**Methanococcus maripaludis MMP1212, Acetyl-CoA C-acetyltransferase**

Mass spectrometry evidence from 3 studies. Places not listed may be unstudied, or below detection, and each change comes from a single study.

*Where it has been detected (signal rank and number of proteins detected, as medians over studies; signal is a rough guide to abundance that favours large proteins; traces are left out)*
cultured cells	#93 of 730 (3 studies, 79 to 100)
cultured cells (Methanococcus maripaludis with Desulfovibrio vulgaris)	#1100 of 3000 (1 study)

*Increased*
HR2 coculture sample 300 vs ancestral coculture [syntrophic coculture of Methanococcus maripaludis and Desulfovibrio vulgaris]: 1.8-fold (n=5)